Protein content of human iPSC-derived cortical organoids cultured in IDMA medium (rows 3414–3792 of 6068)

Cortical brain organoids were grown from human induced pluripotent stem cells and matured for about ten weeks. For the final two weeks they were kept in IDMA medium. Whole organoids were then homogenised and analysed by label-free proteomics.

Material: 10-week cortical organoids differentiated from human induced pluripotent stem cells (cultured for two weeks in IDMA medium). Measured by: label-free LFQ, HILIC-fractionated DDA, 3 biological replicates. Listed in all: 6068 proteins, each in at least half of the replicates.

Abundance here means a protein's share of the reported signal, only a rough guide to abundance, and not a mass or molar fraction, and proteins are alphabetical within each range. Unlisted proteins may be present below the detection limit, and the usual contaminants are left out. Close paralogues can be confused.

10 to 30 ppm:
  AAAS, Aladin
  ABL2, Tyrosine-protein kinase ABL2
  ACBD5, Acyl-CoA-binding domain-containing protein 5
  ACSF3, Malonate--CoA ligase ACSF3, mitochondrial
  ADGRB3, Adhesion G protein-coupled receptor B3
  ADGRL2, Adhesion G protein-coupled receptor L2
  AGPAT3, 1-acyl-sn-glycerol-3-phosphate acyltransferase gamma
  AGPAT5, 1-acyl-sn-glycerol-3-phosphate acyltransferase epsilon
  AIDA, Axin interactor, dorsalization-associated protein
  AKAP13, A-kinase anchor protein 13
  ALG2, Alpha-1,3/1,6-mannosyltransferase ALG2
  ANAPC7, Anaphase-promoting complex subunit 7
  ANKS1A, Ankyrin repeat and SAM domain-containing protein 1A
  ANO10, Anoctamin-10
  ANP32B, Acidic leucine-rich nuclear phosphoprotein 32 family member B
  ANXA11, Annexin A11
  APAF1, Apoptotic protease-activating factor 1
  ARHGAP39, Rho GTPase-activating protein 39
  ARHGAP44, Rho GTPase-activating protein 44
  ARHGEF18, Rho guanine nucleotide exchange factor 18
  ARIH2, E3 ubiquitin-protein ligase ARIH2
  ARL15, ADP-ribosylation factor-like protein 15
  ARMCX2, Armadillo repeat-containing X-linked protein 2
  ARMT1, Damage-control phosphatase ARMT1
  ASCC3, Activating signal cointegrator 1 complex subunit 3
  ATG16L1, Autophagy-related protein 16-1
  BACC1, BPTF-associated chromatin complex component 1
  BCAT2, Branched-chain-amino-acid aminotransferase, mitochondrial
  BCL11B, B-cell lymphoma/leukemia 11B
  BPGM, Bisphosphoglycerate mutase
  BRAF, Serine/threonine-protein kinase B-raf
  BUD31, Protein BUD31 homolog
  C2orf49, Ashwin
  CACNB3, Voltage-dependent L-type calcium channel subunit beta-3
  CAMK1, Calcium/calmodulin-dependent protein kinase type 1
  CARMIL3, Capping protein, Arp2/3 and myosin-I linker protein 3
  CARS2, Probable cysteine--tRNA ligase, mitochondrial
  CASTOR2, Cytosolic arginine sensor for mTORC1 subunit 2
  CBR3, Carbonyl reductase [NADPH] 3
  CBS, Cystathionine beta-synthase
  CCDC93, Coiled-coil domain-containing protein 93
  CD2BP2, CD2 antigen cytoplasmic tail-binding protein 2
  CDC34, Ubiquitin-conjugating enzyme E2 R1
  CDC42BPA, Serine/threonine-protein kinase MRCK alpha
  CDH10, Cadherin-10
  CDK5RAP3, CDK5 regulatory subunit-associated protein 3
  CELSR2, Cadherin EGF LAG seven-pass G-type receptor 2
  CEP41, Centrosomal protein of 41 kDa
  CFAP36, Cilia- and flagella-associated protein 36
  CHD8, Chromodomain-helicase-DNA-binding protein 8
  CHMP7, Charged multivesicular body protein 7
  CLCC1, Chloride channel CLIC-like protein 1
  CLCN3, H(+)/Cl(-) exchange transporter 3
  CLMP, CXADR-like membrane protein
  CNOT9, CCR4-NOT transcription complex subunit 9
  CNPY4, Protein canopy homolog 4
  CNTN4, Contactin-4
  COA3, Cytochrome c oxidase assembly factor 3 homolog, mitochondrial
  COG2, Conserved oligomeric Golgi complex subunit 2
  COG5, Conserved oligomeric Golgi complex subunit 5
  COQ5, 2-methoxy-6-polyprenyl-1,4-benzoquinol methylase, mitochondrial
  COX20, Cytochrome c oxidase assembly protein COX20, mitochondrial
  COX6B1, Cytochrome c oxidase subunit 6B1
  COX7A2L, Cytochrome c oxidase subunit 7A2-like, mitochondrial
  CPSF3, Cleavage and polyadenylation specificity factor subunit 3
  CREBBP, CREB-binding protein
  CROCC, Rootletin
  CROT, Peroxisomal carnitine O-octanoyltransferase
  CSMD2, CUB and sushi domain-containing protein 2
  CSNK1D, Casein kinase I isoform delta
  CSNK1G3, Casein kinase I isoform gamma-3
  CSTF2T, Cleavage stimulation factor subunit 2 tau variant
  CUTC, Copper homeostasis protein cutC homolog
  CWC15, Spliceosome-associated protein CWC15 homolog
  CYCS, Cytochrome c
  DBR1, Lariat debranching enzyme
  DCK, Deoxycytidine kinase
  DCTN5, Dynactin subunit 5
  DDX10, Probable ATP-dependent RNA helicase DDX10
  DDX24, ATP-dependent RNA helicase DDX24
  DDX41, Probable ATP-dependent RNA helicase DDX41
  DDX47, Probable ATP-dependent RNA helicase DDX47
  DENND10/DENND10P1, DENN domain-containing protein 10
  DGKD, Diacylglycerol kinase delta
  DIP2A, Disco-interacting protein 2 homolog A
  DLGAP1, Disks large-associated protein 1
  DMAP1, DNA methyltransferase 1-associated protein 1
  DNAJB5, DnaJ homolog subfamily B member 5
  DOCK4, Dedicator of cytokinesis protein 4
  DOCK9, Dedicator of cytokinesis protein 9
  DOP1B, Protein DOP1B
  DRG2, Developmentally-regulated GTP-binding protein 2
  DTNA, Dystrobrevin alpha
  DUS2, tRNA-dihydrouridine(20) synthase [NAD(P)+]-like
  E9PSI1, Transmembrane 9 superfamily member
  ECSIT, Evolutionarily conserved signaling intermediate in Toll pathway, mitochondrial
  EIF3G, Eukaryotic translation initiation factor 3 subunit G
  ELFN2, Protein phosphatase 1 regulatory subunit 29
  ELMOD1, ELMO domain-containing protein 1
  EMC3, ER membrane protein complex subunit 3
  EPPK1, Epiplakin
  ERLIN1, Erlin-1
  EXOC6, Exocyst complex component 6
  EXOG, Nuclease EXOG, mitochondrial
  EXOSC3, Exosome complex component RRP40
  EXOSC5, Exosome complex component RRP46
  EXOSC6, Exosome complex component MTR3
  FAM118B, Protein FAM118B
  FAM171A1, Protein FAM171A1
  FBXL18, F-box/LRR-repeat protein 18
  FBXO44, F-box only protein 44
  FCHSD2, F-BAR and double SH3 domains protein 2
  FHIP2A, FHF complex subunit HOOK interacting protein 2A
  FIG4, Polyphosphoinositide phosphatase
  FKBP15, FK506-binding protein 15
  FLRT2, Leucine-rich repeat transmembrane protein FLRT2
  FOXRED1, FAD-dependent oxidoreductase domain-containing protein 1
  FUNDC2, FUN14 domain-containing protein 2
  FUT9, 4-galactosyl-N-acetylglucosaminide 3-alpha-L-fucosyltransferase 9
  GADD45GIP1, Large ribosomal subunit protein mL64
  GAREM1, GRB2-associated and regulator of MAPK protein 1
  GBA2, Non-lysosomal glucosylceramidase
  GDE1, Glycerophosphodiester phosphodiesterase 1
  GEMIN4, Gem-associated protein 4
  GET4, Golgi to ER traffic protein 4 homolog
  GFOD1, Glucose-fructose oxidoreductase domain-containing protein 1
  GIGYF2, GRB10-interacting GYF protein 2
  GMIP, GEM-interacting protein
  GNE, Bifunctional UDP-N-acetylglucosamine 2-epimerase/N-acetylmannosamine kinase
  GPD1, Glycerol-3-phosphate dehydrogenase [NAD(+)], cytoplasmic
  GRK5, G protein-coupled receptor kinase 5
  GTF2B, Transcription initiation factor IIB
  HDDC2, 5'-deoxynucleotidase HDDC2
  HEATR1, HEAT repeat-containing protein 1
  HECA, Headcase protein homolog
  HECW1, E3 ubiquitin-protein ligase HECW1
  HECW2, E3 ubiquitin-protein ligase HECW2
  HIBADH, 3-hydroxyisobutyrate dehydrogenase, mitochondrial
  HPCA, Neuron-specific calcium-binding protein hippocalcin
  HS2ST1, Heparan sulfate 2-O-sulfotransferase 1
  HSPBP1, Hsp70-binding protein 1
  IER3IP1, Immediate early response 3-interacting protein 1
  IGFBPL1, Insulin-like growth factor-binding protein-like 1
  IPO11, Importin-11
  ISOC2, Isochorismatase domain-containing protein 2
  ITCH, E3 ubiquitin-protein ligase Itchy homolog
  ITGB8, Integrin beta-8
  IVNS1ABP, Influenza virus NS1A-binding protein
  JAKMIP2, Janus kinase and microtubule-interacting protein 2
  JAM2, Junctional adhesion molecule B
  JAM3, Junctional adhesion molecule C
  KRT19, Keratin, type I cytoskeletal 19
  KSR1, Kinase suppressor of Ras 1
  LAMTOR2, Ragulator complex protein LAMTOR2
  LAMTOR4, Ragulator complex protein LAMTOR4
  LEO1, RNA polymerase-associated protein LEO1
  LHPP, Phospholysine phosphohistidine inorganic pyrophosphate phosphatase
  LIN7B, Protein lin-7 homolog B
  LMO7, LIM domain only protein 7
  LONP2, Lon protease homolog 2, peroxisomal
  LTN1, E3 ubiquitin-protein ligase listerin
  LUC7L3, Luc7-like protein 3
  MAN1A2, Mannosyl-oligosaccharide 1,2-alpha-mannosidase IB
  MAN1B1, Endoplasmic reticulum mannosyl-oligosaccharide 1,2-alpha-mannosidase
  MAPK14, Mitogen-activated protein kinase 14
  MB21D2, Nucleotidyltransferase MB21D2
  MDK, Midkine
  MECR, Enoyl-[acyl-carrier-protein] reductase, mitochondrial
  MED1, Mediator of RNA polymerase II transcription subunit 1
  MEF2C, Myocyte-specific enhancer factor 2C
  MEX3D, RNA-binding protein MEX3D
  MID1, E3 ubiquitin-protein ligase Midline-1
  MIX23, Protein MIX23
  MLH1, DNA mismatch repair protein Mlh1
  MRPL1, Large ribosomal subunit protein uL1m
  MRPL14, Large ribosomal subunit protein uL14m
  MRPL17, Large ribosomal subunit protein bL17m
  MRPL22, Large ribosomal subunit protein uL22m
  MRPL47, Large ribosomal subunit protein uL29m
  MRPL49, Large ribosomal subunit protein mL49
  MRPL58, Large ribosomal subunit protein mL62
  MRPS12, Small ribosomal subunit protein uS12m
  MRPS14, Small ribosomal subunit protein uS14m
  MRPS2, Small ribosomal subunit protein uS2m
  MRPS25, Small ribosomal subunit protein mS25
  MRTFB, Myocardin-related transcription factor B
  MTCL2, Microtubule cross-linking factor 2
  MTHFD1L, Monofunctional C1-tetrahydrofolate synthase, mitochondrial
  MTSS2, Protein MTSS 2
  NAGLU, Alpha-N-acetylglucosaminidase
  NCOA7, Nuclear receptor coactivator 7
  NDUFAF3, NADH dehydrogenase [ubiquinone] 1 alpha subcomplex assembly factor 3
  NDUFB8, NADH dehydrogenase [ubiquinone] 1 beta subcomplex subunit 8, mitochondrial
  NIPBL, Nipped-B-like protein
  NISCH, Nischarin
  NKIRAS2, NF-kappa-B inhibitor-interacting Ras-like protein 2
  NUP35, Nucleoporin NUP35
  NUP37, Nucleoporin Nup37
  NUP43, Nucleoporin Nup43
  NUP58, Nucleoporin p58/p45
  NYAP1, Neuronal tyrosine-phosphorylated phosphoinositide-3-kinase adapter 1
  OSBPL11, Oxysterol-binding protein-related protein 11
  OSGEP, tRNA N6-adenosine threonylcarbamoyltransferase
  PAF1, RNA polymerase II-associated factor 1 homolog
  PARP2, Poly [ADP-ribose] polymerase 2
  PBLD, Phenazine biosynthesis-like domain-containing protein
  PCDHB2, Protocadherin beta-2
  PCIF1, mRNA (2'-O-methyladenosine-N(6)-)-methyltransferase
  PCM1, Pericentriolar material 1 protein
  PDCD10, Programmed cell death protein 10
  PDE10A, cAMP and cAMP-inhibited cGMP 3',5'-cyclic phosphodiesterase 10A
  PDE4B, 3',5'-cyclic-AMP phosphodiesterase 4B
  PDK3, [Pyruvate dehydrogenase (acetyl-transferring)] kinase isozyme 3, mitochondrial
  PEF1, Peflin
  PHC2, Polyhomeotic-like protein 2
  PHF14, PHD finger protein 14
  PICK1, PRKCA-binding protein
  PIGS, GPI-anchor transamidase component PIGS
  PIK3C3, Phosphatidylinositol 3-kinase catalytic subunit type 3
  PIKFYVE, 1-phosphatidylinositol 3-phosphate 5-kinase
  PIN4, Peptidyl-prolyl cis-trans isomerase NIMA-interacting 4
  PITPNM3, Membrane-associated phosphatidylinositol transfer protein 3
  PLEKHO1, Pleckstrin homology domain-containing family O member 1
  PLPPR2, Phospholipid phosphatase-related protein type 2
  PML, Protein PML
  PMM2, Phosphomannomutase 2
  PODXL2, Podocalyxin-like protein 2
  POP1, Ribonucleases P/MRP protein subunit POP1
  PPIL4, Peptidyl-prolyl cis-trans isomerase-like 4
  PPM1H, Protein phosphatase 1H
  PPOX, Protoporphyrinogen oxidase
  PPP1R10, Serine/threonine-protein phosphatase 1 regulatory subunit 10
  PPP1R18, Phostensin
  PPP1R2/PPP1R2B, Protein phosphatase inhibitor 2
  PPWD1, Peptidylprolyl isomerase domain and WD repeat-containing protein 1
  PRKCI, Protein kinase C iota type
  PRP4K, Serine/threonine-protein kinase PRP4 homolog
  PRPF38A, Pre-mRNA-splicing factor 38A
  PRPF38B, Pre-mRNA-splicing factor 38B
  PRPF39, Pre-mRNA-processing factor 39
  PRRC1, Protein PRRC1
  PRRT1, Proline-rich transmembrane protein 1
  PSME3IP1, PSME3-interacting protein
  PTDSS2, Phosphatidylserine synthase 2
  PTMA, Prothymosin alpha
  PTPRA, Receptor-type tyrosine-protein phosphatase alpha
  PTPRK, Receptor-type tyrosine-protein phosphatase kappa
  PURG, Purine-rich element-binding protein gamma
  RAB30, Ras-related protein Rab-30
  RABL2B/RABL2A, Rab-like protein 2B
  RAD23A, UV excision repair protein RAD23 homolog A
  RASAL2, Ras GTPase-activating protein nGAP
  RBM17, Splicing factor 45
  RBM33, RNA-binding protein 33
  RCC1L, RCC1-like G exchanging factor-like protein
  RCOR1, REST corepressor 1
  RFC2, Replication factor C subunit 2
  RFC3, Replication factor C subunit 3
  RFK, Riboflavin kinase
  RHOT2, Mitochondrial Rho GTPase 2
  RING1, E3 ubiquitin-protein ligase RING1
  RMDN1, Regulator of microtubule dynamics protein 1
  RP2, Protein XRP2
  RPS6KB1, Ribosomal protein S6 kinase beta-1
  RRP12, RRP12-like protein
  RTN4R, Reticulon-4 receptor
  SCAF1, Splicing factor, arginine/serine-rich 19
  SCAF8, SR-related and CTD-associated factor 8
  SCRN2, Secernin-2
  SDC3, Syndecan-3
  SEC11C, Signal peptidase complex catalytic subunit SEC11C
  SEC61A2, Protein transport protein Sec61 subunit alpha isoform 2
  SELENOF, Selenoprotein F
  SEMA4B, Semaphorin-4B
  SEMA4G, Semaphorin-4G
  SERPINB9, Serpin B9
  SERPINE2, Glia-derived nexin
  SETMAR, Histone-lysine N-methyltransferase SETMAR
  SIAE, Sialate O-acetylesterase
  SLAIN1, SLAIN motif-containing protein 1
  SLC12A2, Solute carrier family 12 member 2
  SLC16A2, Monocarboxylate transporter 8
  SLC44A1, Choline transporter-like protein 1
  SLC4A10, Sodium-driven chloride bicarbonate exchanger
  SLC4A4, Electrogenic sodium bicarbonate cotransporter 1
  SLC4A8, Electroneutral sodium bicarbonate exchanger 1
  SLC6A17, Sodium-dependent neutral amino acid transporter SLC6A17
  SLC9A6, Sodium/hydrogen exchanger 6
  SLMAP, Sarcolemmal membrane-associated protein
  SMAP2, Stromal membrane-associated protein 2
  SMYD5, Protein-lysine N-trimethyltransferase SMYD5
  SNPH, Syntaphilin
  SNX30, Sorting nexin-30
  SORT1, Sortilin
  SPNS1, Protein spinster homolog 1
  SPTLC1, Serine palmitoyltransferase 1
  SRCAP, Helicase SRCAP
  STARD3NL, STARD3 N-terminal-like protein
  STARD7, StAR-related lipid transfer protein 7, mitochondrial
  STIM1, Stromal interaction molecule 1
  STK26, Serine/threonine-protein kinase 26
  STK38, Serine/threonine-protein kinase 38
  STK38L, Serine/threonine-protein kinase 38-like
  SUMF2, Inactive C-alpha-formylglycine-generating enzyme 2
  SYNJ2BP-COX16, Cytochrome c oxidase assembly protein COX16 homolog, mitochondrial
  TACO1, Translational activator of cytochrome c oxidase 1
  TARS2, Threonine--tRNA ligase, mitochondrial
  TATDN1, Deoxyribonuclease TATDN1
  TBC1D13, TBC1 domain family member 13
  TBC1D5, TBC1 domain family member 5
  TDRKH, Tudor and KH domain-containing protein
  THOC1, THO complex subunit 1
  THOC5, THO complex subunit 5
  THOC6, THO complex subunit 6
  TIGAR, Fructose-2,6-bisphosphatase TIGAR
  TIMM17B, Mitochondrial import inner membrane translocase subunit Tim17-B
  TIMM21, Mitochondrial import inner membrane translocase subunit Tim21
  TIMM9, Mitochondrial import inner membrane translocase subunit Tim9
  TMED3, Transmembrane emp24 domain-containing protein 3
  TMED8, Protein TMED8
  TMEM178B, Transmembrane protein 178B
  TMEM209, Transmembrane protein 209
  TMEM33, Transmembrane protein 33
  TMEM63B, Transmembrane protein 63B
  TMEM87A, Transmembrane protein 87A
  TMUB1, Transmembrane and ubiquitin-like domain-containing protein 1
  TOMM22, Mitochondrial import receptor subunit TOM22 homolog
  TOR1AIP2, Torsin-1A-interacting protein 2
  TOX4, TOX high mobility group box family member 4
  TPMT, Thiopurine S-methyltransferase
  TRAF2, TNF receptor-associated factor 2
  TRAF6, TNF receptor-associated factor 6
  TRAPPC10, Trafficking protein particle complex subunit 10
  TRAPPC11, Trafficking protein particle complex subunit 11
  TRAPPC6B, Trafficking protein particle complex subunit 6B
  TRIM32, E3 ubiquitin-protein ligase TRIM32
  TRMT112, Multifunctional methyltransferase subunit TRM112-like protein
  TRMT5, tRNA (guanine(37)-N(1))-methyltransferase
  TSFM, Elongation factor Ts, mitochondrial
  TTC28, Tetratricopeptide repeat protein 28
  TUB, Tubby protein homolog
  TUBGCP3, Gamma-tubulin complex component 3
  TXLNA, Alpha-taxilin
  TXNDC15, Thioredoxin domain-containing protein 15
  UBASH3B, Ubiquitin-associated and SH3 domain-containing protein B
  UBE2G1, Ubiquitin-conjugating enzyme E2 G1
  UBE2Z, Ubiquitin-conjugating enzyme E2 Z
  UBL4A, Ubiquitin-like protein 4A
  UBTD2, Ubiquitin domain-containing protein 2
  UBXN2B, UBX domain-containing protein 2B
  UFC1, Ubiquitin-fold modifier-conjugating enzyme 1
  UNG, Uracil-DNA glycosylase
  USP32, Ubiquitin carboxyl-terminal hydrolase 32
  USP8, Ubiquitin carboxyl-terminal hydrolase 8
  UXS1, UDP-glucuronic acid decarboxylase 1
  VCAM1, Vascular cell adhesion protein 1
  VLDLR, Very low-density lipoprotein receptor
  VPS13A, Intermembrane lipid transfer protein VPS13A
  VPS13D, Intermembrane lipid transfer protein VPS13D
  VPS37A, Vacuolar protein sorting-associated protein 37A
  VPS4B, Vacuolar protein sorting-associated protein 4B
  VSTM2L, V-set and transmembrane domain-containing protein 2-like protein
  VWA5A, von Willebrand factor A domain-containing protein 5A
  WDR11, WD repeat-containing protein 11
  WDR43, WD repeat-containing protein 43
  WDR45B, WD repeat domain phosphoinositide-interacting protein 3
  WDR54, WD repeat-containing protein 54
  WTAP, Pre-mRNA-splicing regulator WTAP
  WWC1, Protein KIBRA
  XPO4, Exportin-4
  XPR1, Solute carrier family 53 member 1
  YTHDC1, YTH domain-containing protein 1
  YTHDF1, YTH domain-containing family protein 1
  ZC3H15, Zinc finger CCCH domain-containing protein 15
  ZCCHC3, Zinc finger CCHC domain-containing protein 3
  ZNF22, Zinc finger protein 22
  ZNF384, Zinc finger protein 384
  ZNF609, Zinc finger protein 609
  ZW10, Centromere/kinetochore protein zw10 homolog